# Arabidopsis thaliana At1g01730 – T1N6.14 protein

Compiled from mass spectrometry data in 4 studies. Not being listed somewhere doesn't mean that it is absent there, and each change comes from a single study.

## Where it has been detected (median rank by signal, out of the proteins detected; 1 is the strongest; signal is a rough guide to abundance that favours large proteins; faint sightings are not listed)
whole plant | #2700 of 10000 (1 study)

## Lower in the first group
Arabidopsis thaliana plants | carbon starvation vs control with carbon, in atg5 knockout | quantified only in atg5 control (n=4)
Arabidopsis thaliana plants | carbon starvation vs control with carbon, in atg7 knockout | quantified only in atg7 control (n=4)
Arabidopsis thaliana plants | nitrogen starvation vs control with nitrogen, in atg8 nine-gene mutant | quantified only in atg8 control (n=4)

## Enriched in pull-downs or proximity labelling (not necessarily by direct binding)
biotin-labelled streptavidin pull-downs from transgenic Arabidopsis thaliana seedlings expressing nuclear TurboID-YFP | histone H2B-TurboID pull-down vs nuclear TurboID-YFP control | 2.9× (n=3)
GFP-trap pull-downs from nuclei of Arabidopsis thaliana shoot tissue | CHR4 pull-down vs YFP alone | quantified only in CHR4 bait (n=3)